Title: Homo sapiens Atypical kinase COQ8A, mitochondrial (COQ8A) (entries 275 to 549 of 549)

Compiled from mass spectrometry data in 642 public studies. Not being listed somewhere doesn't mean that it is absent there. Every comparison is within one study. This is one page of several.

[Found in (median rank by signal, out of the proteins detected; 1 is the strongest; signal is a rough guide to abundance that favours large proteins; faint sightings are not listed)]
  SUM159PT cells [#3700 of 6400 (2 studies, 3400 to 4100)]
  intestinal organoid monolayers (Homo sapiens with microbial community) [#3700 of 6300 (1 study)]
  NCI-H292 cells [#3600 of 6000 (1 study)]
  LS1034 cells [#4200 of 7900 (1 study)]
  A549 cells (Homo sapiens with Simian adenovirus Y25 with Severe acute respiratory syndrome coronavirus 2) [#3800 of 6400 (1 study)]
  myotubes [#3300 of 4800 (1 study)]
  OVCAR-3 cells [#4400 of 8700 (2 studies, 3600 to 5300)]
  iPSC-derived endothelial cells [#3900 of 6700 (1 study)]
  OCI-Ly1 cells [#4200 of 7900 (1 study)]
  melanoma [#4100 of 7300 (3 studies, 3400 to 4500)]
  A549 cells [#4200 of 7600 (10 studies, middle half 3800 to 4600)]
  VCaP cells [#4000 of 7100 (1 study)]
  Caco-2 cells (Homo sapiens with Severe acute respiratory syndrome coronavirus 2) [#3800 of 6100 (2 studies, 2500 to 5100)]
  Burkitt lymphoma tumor [#3400 of 4900 (1 study)]
  HAP1 cells [#4100 of 7100 (9 studies, middle half 3800 to 4400)]
  SK-MEL-28 cells [#5100 of 11000 (1 study)]
  induced pluripotent stem cells [#4300 of 7800 (12 studies, middle half 4000 to 4700)]
  trophectoderm-like cells [#4500 of 8600 (1 study)]
  T47D cells [#3800 of 5900 (1 study)]
  Jurkat cells [#4100 of 7200 (6 studies, 2600 to 4300)]
  vertebra [#3700 of 5700 (1 study)]
  iPSC-derived dopaminergic neurons [#4600 of 8800 (1 study)]
  RKO cells [#4200 of 7300 (3 studies, 2200 to 4300)]
  giant cell tumor of bone cells [#4100 of 7000 (1 study)]
  testis [#3800 of 5700 (1 study)]
  2-cell embryo [#3900 of 6100 (1 study)]
  retinal pigment epithelium [#4200 of 7100 (1 study)]
  U1 cells (Homo sapiens with Human immunodeficiency virus 1) [#4000 of 6400 (1 study)]
  SW620 cells [#4300 of 7200 (2 studies, 4200 to 4400)]
  A375R cells [#3800 of 5600 (1 study)]
  lung tumor [#4200 of 6800 (2 studies, 3500 to 4900)]
  microglia [#4300 of 7200 (1 study)]
  SD-1 cells [#3800 of 5700 (1 study)]
  pluripotent stem cells [#3800 of 5600 (1 study)]
  RD cells [#4500 of 7700 (2 studies, 3500 to 5400)]
  UT-7 cells [#3900 of 5900 (1 study)]
  SU.86.86 cells [#4500 of 7900 (1 study)]
  DAOY cells [#4300 of 7000 (1 study)]
  Ramos cells [#4200 of 6700 (2 studies, 4100 to 4300)]
  DLD-1 cells [#4900 of 9300 (2 studies, 4100 to 5700)]
  iPSC-derived cardiac cells [#4200 of 6800 (1 study)]
  colon cancer cells [#4000 of 6100 (1 study)]
  pancreatic neuroendocrine neoplasm [#4300 of 7000 (1 study)]
  MFM223 and MDA-MB-231 cells [#4300 of 6900 (1 study)]
  HaCaT cells (Homo sapiens with Human alphaherpesvirus 1) [#3900 of 5800 (1 study)]
  Panc 10.05 cells [#3800 of 5500 (1 study)]
  A2780 cells [#4100 of 6100 (2 studies, 3200 to 4900)]
  SW480 cells [#4600 of 7900 (5 studies, 3300 to 5400)]
  OVCAR-8 cells [#4200 of 6300 (2 studies, 4000 to 4400)]
  midbrain organoids [#4200 of 6300 (1 study)]
  choroid plexus organoids [#4300 of 6300 (1 study)]
  VL-17A cells [#4200 of 6100 (1 study)]
  MDA-MB-231 cells [#4700 of 7700 (5 studies, 3400 to 5300)]
  BT-549 cells [#4700 of 7500 (1 study)]
  SNU-C5 cells (Homo sapiens with Escherichia coli) [#5200 of 9100 (1 study)]
  OV231 cells [#4600 of 7200 (1 study)]
  SNU-C5 cells [#4900 of 8000 (1 study)]
  cancer cell lines [#4500 of 6600 (1 study)]
  A549 cells (Homo sapiens with Influenza A virus) [#5200 of 8800 (2 studies, 4700 to 5600)]
  Calu-3 cells [#4800 of 7400 (2 studies, 4500 to 5100)]
  cervical squamous cell carcinoma cells [#4400 of 6300 (1 study)]
  NCI-H1975 cells [#5000 of 7900 (1 study)]
  cultured breast cell line [#4700 of 6900 (1 study)]
  WM239A cells [#4800 of 7200 (1 study)]
  bone marrow mesenchymal stem cells [#4700 of 7100 (1 study)]
  pancreatic tumor [#5100 of 8200 (2 studies, 5100 to 5200)]
  osteoblasts [#4800 of 7100 (1 study)]
  mammary xenograft tumor (Homo sapiens with Mus musculus) [#5200 of 8100 (1 study)]
  U2OS cells [#5400 of 8700 (3 studies, 4400 to 6100)]
  IMR-90 cells [#5100 of 7500 (1 study)]
  BT-20 cells [#5400 of 8100 (1 study)]
  HaCaT cells [#5500 of 8400 (3 studies, 3800 to 5600)]
  foreskin fibroblasts [#5800 of 8800 (1 study)]

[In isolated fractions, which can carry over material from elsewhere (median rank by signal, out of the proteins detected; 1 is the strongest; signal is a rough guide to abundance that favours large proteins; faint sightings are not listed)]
  HEK293 cells, polysome fractions 9-10 [#190 of 2900 (1 study)]
  skeletal muscle, mitochondria-enriched fraction [#130 of 1100 (1 study)]
  MOLM-13 cells, mitochondria [#330 of 2100 (1 study)]
  myeloma cell lines, cell surface [#220 of 850 (1 study)]
  K562 cells, mitochondria [#440 of 3100 (1 study)]
  HEK293T cells, mitochondria [#440 of 2800 (3 studies, 440 to 530)]
  HEK293 cells, polysome fractions 11-20 [#460 of 2300 (1 study)]
  myeloma plasma cells, cell surface [#460 of 2000 (1 study)]
  HEK293 cells, mitochondria [#600 of 2900 (7 studies, 210 to 940)]
  RPMI 8226 cells, cell surface [#700 of 3400 (1 study)]
  HD-MB03 cells, nucleus [#560 of 2200 (1 study)]
  PC-3 cells, membranes [#820 of 4600 (1 study)]
  BEL-1 cells, cell surface [#640 of 2300 (1 study)]
  iPSC-derived cortical neurons, insoluble fraction [#790 of 3200 (1 study)]
  AMO-1 cells, cell surface [#780 of 2600 (1 study)]
  SHEP21N cells, membranes [#960 of 3200 (1 study)]
  HEK293 cells, soluble fraction [#1200 of 4300 (1 study)]
  angular gyrus, sarkosyl-insoluble fraction [#1600 of 7500 (1 study)]
  LAPC-4 cells, extracellular vesicles [#1500 of 5600 (1 study)]

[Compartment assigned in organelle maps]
  mitochondrion [NCI-H2009 cells, Flp-In 293 cells, U2OS cells, liver, HEK293 cells, SGBS adipocytes, THP-1 cells, iNeurons, A549 cells]

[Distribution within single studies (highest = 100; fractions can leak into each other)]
  large intestine cancer cell lines 100, liver cancer cell lines 93, haematopoietic and lymphoid cancer cell lines 76, stomach cancer cell lines 73, down to thyroid cancer cells 29
  HCC1569 cells 100, SK-BR-3 cells 85, HCC1187 cells 69, BT-549 cells 60, down to HCC1937 cells 47
  HCC2157 cells 100, HCC1599 cells 77, MDA-MB-453 cells 59, BT-549 cells 36, down to SUM185PE cells 33
  hepatocytes 100, Kupffer cells 5, hepatic stellate cells 3, liver sinusoidal endothelial cells 1
  BEL-1 cells cell surface 100, SEM cells cell surface 42, TOM-1 cells cell surface 39, BV-173 cells cell surface 33, down to REH cells cell surface 18
  OCI-AML5 cells 100, ME-1 cells 99, HL-60 cells 70, OCI-AML2 cells 68, down to UT-7 cells 13
  A375 cells 100, SK-MEL-3 cells 51, SH-4 cells 31, SK-MEL-1 cells 22, down to G-361 cells 17
  ALL-PO cells 100, TMD5 cells 90, NALL-1 cells 71, LC4-1 cells 71, down to PEER cells 27
  KYSE-270 cells 100, COR-L24 cells 57, TT cells 51, SU.86.86 cells 16
  HEK293T cells 100, Jurkat cells 28, SK-N-AS cells 21, CAL-33 cells 11
  HEK293T cells 100, HCT116 cells 38, U2OS cells 25, RPE1 cells 13
  HuH-1 cells 100, HepG2 cells 75, Hep3B cells 52, HuH-6 cells 42, down to HLF cells 5
  LNCaP cells 100, HepG2 cells 82, HEK293 cells 66, RKO cells 23, down to A549 cells 2
  HuH-1 cells 100, HepG2 cells 75, Hep3B cells 52, Huh-6 cells 42, down to HLF cells 5
  fractions of MDA-MB-231 cells: motile vesicles 100, blebbisomes 43, small extracellular vesicles 9

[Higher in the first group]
  22Rv1 prostate cancer cells vs benign RWPE-1 cells, both in MEM, in human 22Rv1 prostate cancer cells vs human RWPE-1 benign prostate epithelial cells: 1.6× (n=3)
  vemurafenib (24 h) vs untreated, in human A375 melanoma cells: 1.6× (n=3)
  riboflavin-deficient vs 1 µM riboflavin medium, 144 h, in human A375 melanoma cells: 1.6× (n=5)
  shRPL3 with RPL3L expression vs parental RPL3-expressing cells, both with doxycycline for 8 days, in human AC16 cardiomyocyte cell line cells: 1.7× (n=3)
  tazemetostat vs DMSO, wild-type HIV-1 infection, in human CD4+ T cells infected in vitro with wild-type HIV-1: 1.5× (n=6)
  Torin vs DMSO, in cultured human cells (FamC set): 2× (n=4)
  Torin vs DMSO, in cultured human cells (FamB set): 1.9× (n=4)
  STM METTL3 inhibitor vs DMSO, in cultured human cells: 1.4× (n=4)
  rosiglitazone vs solvent control, in adipocytes differentiated in culture from stromal vascular fraction cells of human subcutaneous adipose tissue: 4.4× (n=7)
  STIL vs FOXJ1-negative epithelium, in laser-microdissected epithelial cells from human fallopian tube lesions and high-grade serous carcinoma: 1.6× (n=8)
  5 µM FRB44 vs untreated, in patient-derived GNS166 glioma stem cells cultured as adherent neural stem cell cultures: 1.8× (n=4)
  5 µM FRB56 vs untreated, in patient-derived GNS166 glioma stem cells cultured as adherent neural stem cell cultures: 1.9× (n=4)
  auxin-induced UPF1 depletion (18 h) vs DMSO, in human HCT116 cells with auxin-inducible degron-tagged UPF1: 1.6× (n=5)
  MRPS27 knockout vs wild type, in human HEK293 cells: 2.1× (n=4)
  hypoxia (1% O2, 1 week) vs normoxia (21% O2), in human HEK293 wild-type cells: 1.9× (n=3)
  chronic heat stress 39 °C for 1 day vs 37 °C, wild type, in human HEK293T cells: 1.5× (n=3)
  chronic heat stress 39 °C for 4 days vs 37 °C, wild type, in human HEK293T cells: 1.7× (n=3)
  LYSET knockout vs wild type, in lysosomes purified from human HEK293T cells: 1.9× (n=3)
  follistatin vs untreated, in human embryonic stem cell-derived skeletal muscle myotubes (GENEA016 line) differentiated in culture: 1.9× (n=3)
  Torin2 (24 h) vs DMSO, in human HMC3 microglial cells: 3.2× (n=3)
  PHD2 and GSTP1 double knockout vs control, in human HT29 colorectal cancer cells: 2× (n=3)
  replicative senescent vs proliferative, both ATP-supplemented, in NP-40-insoluble fraction of human IMR90 lung fibroblasts: 1.6× (n=4)
  DMAG-17 (3 days) vs untreated, in proliferative early-passage human IMR90 lung fibroblasts: 1.6× (n=3)
  day 1 vs day 0 of neuronal differentiation, in H9 human embryonic stem cells differentiating into induced neurons by NGN2 induction: 1.4× (n=2)
  day 2 vs day 0 of neuronal differentiation, in H9 human embryonic stem cells differentiating into induced neurons by NGN2 induction: 2.1× (n=2)
  day 4 vs day 0 of neuronal differentiation, in H9 human embryonic stem cells differentiating into induced neurons by NGN2 induction: 2.2× (n=2)
  day 6 vs day 0 of neuronal differentiation, in H9 human embryonic stem cells differentiating into induced neurons by NGN2 induction: 2.1× (n=2); this study has 4 more such comparisons
  day 7 of neuronal induction vs undifferentiated iPSCs, in human iPSC-derived cells carrying doxycycline-inducible NGN2, cultured feeder-free: 2.3× (n=3)
  day 14 of neuronal induction vs undifferentiated iPSCs, in human iPSC-derived cells carrying doxycycline-inducible NGN2, cultured feeder-free: 2× (n=3)
  iPSC 201B7 vs parental dermal fibroblasts, in human induced pluripotent stem cells 201B7 vs human dermal fibroblasts HDF1388 in culture: 2.6× (n=3)
  day 60 vs day 5 of maturation, wild type, in human iPSC-derived cardiomyocytes: 3.8× (n=3)
  day 60 vs day 5 of maturation, cTnC D65A mutant, in human iPSC-derived cardiomyocytes: 6.5× (n=3)
  day 3 of neuronal differentiation vs undifferentiated iPSCs, in human KOLF2.1J iPSCs differentiated into neurons in culture: 3.1× (n=5)
  day 7 of neuronal differentiation vs undifferentiated iPSCs, in human KOLF2.1J iPSCs differentiated into neurons in culture: 2.4× (n=5)
  day 3 vs day 0 of doxycycline-induced NGN3 differentiation, in human NGN3-inducible iPSC-derived neurons (NGN3m line) differentiated in culture: 2.1× (n=3)
  day 5 vs day 0 of doxycycline-induced NGN3 differentiation, in human NGN3-inducible iPSC-derived neurons (NGN3m line) differentiated in culture: 2.8× (n=3)
  PMA vs untreated, in SNORD127-inactivated cells, in human K562 cells with SNORD127 gene inactivated: 1.6× (n=3)
  imatinib-resistant ImR vs parental K562, both drug-free, in human K562 chronic myeloid leukemia cells and their imatinib-resistant derivative ImR: 1.6× (n=4)
  differentiation day 1 (24 h) vs proliferating myoblasts (day -1), in immortalized human KM155C25 skeletal muscle satellite cells: 1.6× (n=3)
  differentiation day 2 (48 h) vs proliferating myoblasts (day -1), in immortalized human KM155C25 skeletal muscle satellite cells: 1.8× (n=3)
  differentiation day 3 (72 h) vs proliferating myoblasts (day -1), in immortalized human KM155C25 skeletal muscle satellite cells: 2.2× (n=3)
  differentiation day 4 (96 h) vs proliferating myoblasts (day -1), in immortalized human KM155C25 skeletal muscle satellite cells: 3.4× (n=3)
  apalutamide-resistant vs parental, in human LNCaP prostate cancer cells grown as 3D organoids in matrix: 1.8× (n=4)
  STARD7 shRNA knockdown vs control shRNA, in human MCF7 breast cancer cells: 1.5× (n=3)
  tamoxifen-resistant (TAMR) cells with 4-hydroxytamoxifen vs parental cells in normal medium, in human MCF7 breast cancer cells: 1.6× (n=3)
  IGF1 supplementation vs none, day 8 of differentiation, in primary human myotubes differentiated in culture from skeletal muscle myoblasts in serum-free medium: 2.2× (n=4)
  IGF1 supplementation vs none, day 9 of differentiation, in primary human myotubes differentiated in culture from skeletal muscle myoblasts in serum-free medium: 2.4× (n=4)
  IGF1 supplementation vs none, day 10 of differentiation, in primary human myotubes differentiated in culture from skeletal muscle myoblasts in serum-free medium: 2.8× (n=4)
  day 10 vs day 1 of differentiation, with IGF1, in primary human myotubes differentiated in culture from skeletal muscle myoblasts in serum-free medium: 2.1× (n=4)
  ALKAL2 with lorlatinib vs ALKAL2 alone, 24 h, in human NB1 neuroblastoma cells: 1.7× (n=2)
  IFN-γ (48 h) vs no IFN-γ, both with PTP4A1 siRNA, in human NCI-H1944 lung adenocarcinoma cells: 1.4× (n=3)
  EZH2 inhibitor vs DMSO, in human OCI-Ly7 diffuse large B cell lymphoma cells: 1.6× (n=4)
  RMC-7977 (168 h) vs DMSO, in human PANC-1 pancreatic cancer cells: 1.8× (n=3)
  5 uM brequinar (24 h) vs DMSO, in human PaTu-8902 pancreatic cancer cells: 1.4× (n=3)
  500 nM brequinar (7 days) vs DMSO, in human PaTu-8902 pancreatic cancer cells: 1.4× (n=3)
  5 uM brequinar (24 h) vs DMSO, in human PaTu-8988T pancreatic cancer cells: 1.7× (n=3)
  retinoic acid then retinoic acid plus TPA in 10% FBS for 6 days vs undifferentiated, in human SH-SY5Y neuroblastoma cells: 1.8× (n=3)
  differentiation for 10 days vs undifferentiated, wild type, in human SH-SY5Y neuroblastoma cells: 1.6× (n=3)
  500 nM decitabine vs untreated, in human SKOV3-IP1 ovarian cancer cells: quantified only in decitabine (n=3)
  acidic pH 6.4 vs pH 7.4, both in hypoxia, in human SW1222 colorectal cancer cells: 1.6× (n=3)
  temozolomide for 6 days vs untreated, in human U251 glioblastoma cells under continuous temozolomide treatment: 1.7× (n=5)
  Nutlin-3a (24 h) vs DMSO, in parental cells, in human U2OS osteosarcoma cells: 2.3× (n=10)
  Nutlin-3a (24 h) vs DMSO, in RFX7 knock-out cells, in human U2OS osteosarcoma cells: 1.8× (n=10)
  prostratin vs untreated, in human U937 promonocytic cells: 1.6× (n=3)

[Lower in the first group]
  CR-1-31-B (10 nM, 36 h) vs DMSO, in human A375 melanoma cells: 2.2× (n=4)
  BRAF-inhibitor-resistant A375R vs parental A375, both DMSO-treated, in BRAF-inhibitor-resistant human A375R melanoma cells selected with PLX4032 vs human A375 melanoma cells: 1.5× (n=4)
  adrenocortical tumour vs normal adrenal tissue, in adrenal gland tissue from children: 2× (n=32)
  EBV infection (2 days) vs uninfected, in primary B cells isolated from human peripheral blood and cultured: 1.6× (n=3)
  EBV infection (4 days) vs uninfected, in primary B cells isolated from human peripheral blood and cultured: 2.7× (n=3)
  EBV infection (7 days) vs uninfected, in primary B cells isolated from human peripheral blood and cultured: 3× (n=3)
  EBV infection (14 days) vs uninfected, in primary B cells isolated from human peripheral blood and cultured: 3.5× (n=3)
  EBV infection (28 days) vs uninfected, in primary B cells isolated from human peripheral blood and cultured: 3.5× (n=3)
  24 h after induction vs uninduced, both DMSO vehicle, in chromatin fraction of human BLaER1 cells: 2.6× (n=3)
  triple-negative breast tumor vs matched adjacent non-tumor tissue, in surgically resected breast tissue from patients with triple-negative breast cancer: 3.3× (n=9)
  TNFa-mix vs untreated, in human Caco-2 cells: 2.1× (n=6)
  colorectal cancer vs adenoma, in colorectal carcinoma tissue vs colorectal adenoma tissue: 1.8× (n=30)
  cortical organoids (IDMA medium) vs undifferentiated iPSCs, in 10-week cortical organoids differentiated from human induced pluripotent stem cells vs human induced pluripotent stem cells (UCLiOO017-A-1 line): 2.4× (n=3)
  embryoid bodies vs iPSCs, in embryoid bodies differentiated from human hi12 iPSCs vs human hi12 induced pluripotent stem cells: 1.7× (n=3)
  embryoid body differentiation vs undifferentiated stem cells, in embryoid bodies differentiated from human HS980 embryonic stem cells vs human HS980 embryonic stem cells: 1.6× (n=3)
  toxic epidermal necrolysis vs healthy skin, in pan-cytokeratin-positive keratinocytes laser-microdissected from FFPE skin biopsies of people: 2.3× (n=5)
  TGFB1 (10 ng/mL, 48 h) vs untreated, in human HCCLM3 hepatocellular carcinoma cells: 3.3× (n=3)
  Barth syndrome vs non-failing donors, in left ventricular heart tissue of humans: 2.9× (n=13)
  COX6B1 knockout vs wild type, in human HEK293 cells: 2.4× (n=3)
  ATP5F1B knockout vs wild type, in human HEK293 cells: 2.6× (n=3)
  SDHA knockout vs control, in human HEK293 cells: 1.7× (n=3)
  chronic heat stress 39 °C for 4 days vs 37 °C, Hsp90α knockout, in human HEK293T cells: 1.6× (n=3)
  10-fold excess cysteine vs complete medium (24 h), in human HEK293T cells: 2.4× (n=4)
  14 days on 2D polystyrene vs day 0, in CD34-positive hematopoietic stem cells from mobilized peripheral blood of healthy donors, expanded in vitro: 2.2× (n=4)
  14 days on 3D PDMS scaffolds vs day 0, in CD34-positive hematopoietic stem cells from mobilized peripheral blood of healthy donors, expanded in vitro: 2.1× (n=4)
  elesclomol with CuCl2 vs vehicle (DMSO), in human HT-1080 fibrosarcoma cells: 1.5× (n=3)
  lesional vs non-lesional skin of psoriasis patients, in laser-microdissected inner epidermis (excluding stratum corneum) of human skin biopsies: 1.7× (n=8)
  lesional psoriasis skin vs healthy control skin, in laser-microdissected inner epidermis (excluding stratum corneum) of human skin biopsies: 1.8× (n=8)
  day 4 of differentiation vs day 0 iPSCs, in human Ff-I01 iPSCs differentiated into hepatocyte-like cells in 2D culture: 3.3× (n=2)
  day 7 of differentiation vs day 0 iPSCs, in human Ff-I01 iPSCs differentiated into hepatocyte-like cells in 2D culture: 2.3× (n=3)
  day 9 of differentiation vs day 0 iPSCs, in human Ff-I01 iPSCs differentiated into hepatocyte-like cells in 2D culture: 1.8× (n=3)
  day 11 of differentiation vs day 0 iPSCs, in human Ff-I01 iPSCs differentiated into hepatocyte-like cells in 2D culture: 1.4× (n=3); this study has 2 more such comparisons
  pitavastatin (24 h) vs DMSO, in LacZ-expressing cells, in chronically BRAF-inhibitor adapted human K029A melanoma cells: 1.4× (n=3)
  lymphocyte-rich hepatocellular carcinoma vs adjacent normal tissue, in formalin-fixed paraffin-embedded liver tissue from patients with hepatocellular carcinoma: 1.9× (n=13)
  10 nM R1881 vs ethanol vehicle, in human LNCaP cells grown in charcoal-stripped serum medium: 1.9× (n=3)
  day 15 of differentiation vs day 0, wild type, in human LUHMES cells differentiated towards neurons in culture: 2.6× (n=3)
  long-term estrogen-deprived (LTED) vs parental, both serum-starved and unstimulated, in human MCF7 breast cancer cells: 1.7× (n=3)
  palbociclib (7 days) vs DMSO, in serum-containing medium, in human MDA-MB-231 breast cancer cells: 1.3× (n=2)
  wild-type COX4I1 cDNA vs empty vector, in mitochondria isolated from COX4I1-knockout human MOLM-13 leukemia cells: 1.4× (n=3)
  day 10 vs day 1 of differentiation, without IGF1, in primary human myotubes differentiated in culture from skeletal muscle myoblasts in serum-free medium: 1.8× (n=4)
  acinar cell carcinoma vs normal, in formalin-fixed paraffin-embedded pancreas tissue from people: 1.8× (n=9)
  pancreatoblastoma vs normal, in formalin-fixed paraffin-embedded pancreas tissue from people: 3.8× (n=9)
  pancreatic ductal adenocarcinoma vs normal, in formalin-fixed paraffin-embedded pancreas tissue from people: 4.9× (n=9)
  PC3 prostate cancer cells vs benign RWPE-1 cells, both in MEM, in human PC3 prostate cancer cells vs human RWPE-1 benign prostate epithelial cells: 1.8× (n=3)
  STAU1 knockdown vs control, in human RD embryonal rhabdomyosarcoma cells: 2.3× (n=3)
  12 h after enzymatic dissociation vs undissociated monolayer, in human induced pluripotent stem cell-derived retinal pigment epithelium monolayers: 1.4× (n=3)
  48 h after enzymatic dissociation vs undissociated monolayer, in human induced pluripotent stem cell-derived retinal pigment epithelium monolayers: 1.4× (n=3)
  10 µM TBBPA vs DMSO (8 days), in in vitro differentiated human SGBS adipocytes: 2× (n=4)
  retinoic acid (7 days) vs vehicle, in human SH-SY5Y neuroblastoma cells: quantified only in vehicle 7 d (n=3)
  differentiated vs undifferentiated, wild type, in human SH-SY5Y neuroblastoma cells: 1.6× (n=3)
  FT671 vs DMSO, undifferentiated, in human SH-SY5Y neuroblastoma cells: 5.4× (n=3)
  10-fold excess cysteine vs complete medium (24 h), in human SKBR3 cells: 1.7× (n=3)
  VZV infection (48 h) vs uninfected, in human SK-N-BE2 neuroblastoma cells: 1.6× (n=12)
  VZV infection (22 h) vs uninfected, in human SK-N-BE2 neuroblastoma cells: 1.8× (n=4)
  VZV infection (30 h) vs uninfected, in human SK-N-BE2 neuroblastoma cells: 1.7× (n=4)
  2% DMSO vs N2B27 medium without DMSO, in human naive pluripotent stem cells differentiated in 2D culture toward trophectoderm: 1.7×
  1 nM R1881 for 28 h vs DMSO, in human VCaP prostate cancer cells after 2 days in hormone-deprived medium: 1.9× (n=3)

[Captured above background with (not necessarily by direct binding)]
  FLAG-RSK3 pull-down vs empty FLAG vector pull-down, in anti-FLAG pull-downs from human 293GP cells: quantified only in FLAG-RSK3 (n=3)
  wild-type (0 h) CK1α pull-down vs CK1α knockout, in anti-CK1α immunoprecipitates from human cultured cells: 2.6× (n=4)
  wild-type (2 h) CK1α pull-down vs CK1α knockout, in anti-CK1α immunoprecipitates from human cultured cells: 2.5× (n=4)
  LNA phosphorothioate SSO pull-down vs beads alone, in streptavidin bead pull-downs from lysates of differentiated human KM571 muscle cells: quantified only in LNA SSO (n=3)
  2'MOE phosphorothioate SSO pull-down vs beads alone, in streptavidin bead pull-downs from lysates of differentiated human KM571 muscle cells: quantified only in 2'MOE SSO (n=3)
  tcDNA phosphorothioate SSO pull-down vs beads alone, in streptavidin bead pull-downs from lysates of differentiated human KM571 muscle cells: quantified only in tcDNA SSO (n=3)
  tcDNA TSB-C1 pull-down vs beads alone, in streptavidin bead pull-downs from lysates of differentiated human KM571 muscle cells: quantified only in tcDNA TSB-C1 (n=3)
  tcDNA TSB-T3 pull-down vs beads alone, in streptavidin bead pull-downs from lysates of differentiated human KM571 muscle cells: quantified only in tcDNA TSB-T3 (n=3)
  RPAP3 BioID vs EGFP BioID, starvation, in streptavidin pull-downs of BioID-labelled proteins from human Flp-In T-REx 293 cells: 2.4× (n=3)
  UXT BioID vs EGFP BioID, starvation, in streptavidin pull-downs of BioID-labelled proteins from human Flp-In T-REx 293 cells: 2.6× (n=3)
  AGT-Mi-expressing cells vs untransfected cells, anti-AGT pull-down, in anti-AGT immunoprecipitates from human HEK293 cells: 2.2× (n=3)
  E326K GCase pull-down vs empty vector control, in anti-FLAG pull-downs from human Flp-In T-REx HEK293 cells inducibly expressing V5-FLAG-tagged GCase or empty vector: 4.5× (n=2)
  L444P GCase pull-down vs empty vector control, in anti-FLAG pull-downs from human Flp-In T-REx HEK293 cells inducibly expressing V5-FLAG-tagged GCase or empty vector: 4.8× (n=2)
  SLC6A8 wild-type pull-down vs GFP alone, in Strep-Tactin pull-downs from human HEK293 Jump-In cells expressing Strep-HA tagged bait: 10× (n=2)
  GFP-MGF360-21R pull-down vs GFP alone, in anti-GFP pull-downs from human HEK293 cells infected with ASFV: 2.5× (n=3)
  MTS-APEX2 labelling pull-down vs negative control, in streptavidin pull-downs of biotin-labelled proteins from human HEK293 cells expressing mitochondrial matrix-targeted APEX2: 11× (n=3)
  YAP1 antibody IP in parental cells vs YAP1 antibody IP in YAP1 knockout cells, in endogenous immunopurifications from human HEK293A cells: quantified only in YAP1 IP (n=3)
  anti-SSBP1 antibody vs control IgG, in antibody-guided proximity-labeling pull-downs from human HEK293T cells: 6.1× (n=3)
  anti-TOMM20 antibody vs control IgG, in antibody-guided proximity-labeling pull-downs from human HEK293T cells: 5.6× (n=3)
  TwinStrep-AMPK alpha1 pull-down vs vector control pull-down, in Strep affinity pull-downs from human HEK293T cells: 4.8× (n=3)
  GTPBP5::FLAG pull-down vs control HEK293T FLAG pull-down, in anti-FLAG pull-downs from mitochondria of human HEK293T Flp-In T-REx cells: quantified only in GTPBP5::FLAG bait (n=2)
  FAM134C homodimer pull-down vs Venus fragments alone, in anti-GFP pull-downs from human HEK293T cells transiently expressing split-Venus fragments: quantified only in FAM134C homodimer (n=3)
  FAM134B BiCAP pull-down vs control vector pull-down, both with Torin 1, in anti-GFP BiCAP pull-downs from human HEK293T cells co-expressing V1 and V2 constructs: 2.4× (n=3)
  wild-type ZFP36L1-APEX2 pull-down vs GFP-APEX2 control, in streptavidin pull-downs of APEX2-labelled proteins from human HEK293T cells expressing APEX2 fusion constructs: 2× (n=3)
  EGFP-SEPT6 with RID-CA pull-down vs empty vector control, in anti-EGFP pull-downs from human HEK293T cells: quantified only in SEPT6 + RID-CA (n=3)
  EGFP-SEPT6 with RID-WT pull-down vs empty vector control, in anti-EGFP pull-downs from human HEK293T cells: quantified only in SEPT6 + RID-WT (n=3)
  EGFP-SEPT6-4KR with RID-WT pull-down vs empty vector control, in anti-EGFP pull-downs from human HEK293T cells: quantified only in SEPT6-4KR + RID-WT (n=3)
  E6AP-Ub conjugate pull-down vs ubiquitin bait pull-down, in Strep-Tactin XT pull-downs from human HEK293T cell lysate: quantified only in E6AP-Ub bait (n=3)
  HSP27 immunoprecipitation vs beads-only control, in anti-HSP27 immunoprecipitations from human LNCaP prostate cancer cells: 2.6× (n=3)
  HA-FLAG-CCNF pull-down vs HA-FLAG-TBC1D7 pull-down, in anti-HA pull-downs from human SH-SY5Y cells stably expressing HA-FLAG-tagged proteins: 12× (n=3)

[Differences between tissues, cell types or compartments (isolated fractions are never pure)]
  primary adipocytes vs stromal vascular fraction, in Homo sapiens: 1.7× higher (n=7)
  membrane/organelle fraction vs cytosol, resting cells, in Homo sapiens CD4+ T cells: 3× higher (n=3)
  nucleus vs cytoplasm in mock-infected cells, in Homo sapiens cultured cells: quantified only in mock cytoplasm (n=4)
  foreskin fibroblasts vs HS980 embryonic stem cells, in Homo sapiens: 1.6× lower (n=3)
  nuclear fraction vs cytoplasmic fraction, in Homo sapiens HEK293F cells: quantified only in cytoplasm input (n=4)
  hepatic stellate cells vs hepatocytes, in Homo sapiens: 28× lower (n=3)
  HepG2 cells vs PH5CH hepatocytes, in Homo sapiens: 4× higher (n=3)
  HLE cells vs PH5CH hepatocytes, in Homo sapiens: 2.8× lower (n=3)
  hiPS cells vs HEK293 cells, both carrying inducible KRAB-dCas9, in Homo sapiens: 4.5× lower (n=3)
  liver sinusoidal endothelial cells vs hepatocytes, in Homo sapiens: 77× lower (n=3)
  MoVes vs small EVs, in extracellular vesicles from human MDA-MB-231 breast cancer cells: 11× higher (n=3)
  islets vs exocrine tissue, non-pregnant, in Homo sapiens: 1.8× lower (n=6)
  type II vs type I fibers, before training, in Homo sapiens skeletal muscle: 1.6× lower (n=12)
  type II vs type I fibers, before training, in Homo sapiens skeletal muscle: 1.5× lower (n=12)
  fast-twitch vs slow-twitch fibers, before training, in Homo sapiens skeletal muscle fibers: 1.8× lower (n=5)
  type 2 vs type 1 fibres, before training, in Homo sapiens: 1.5× lower (n=5)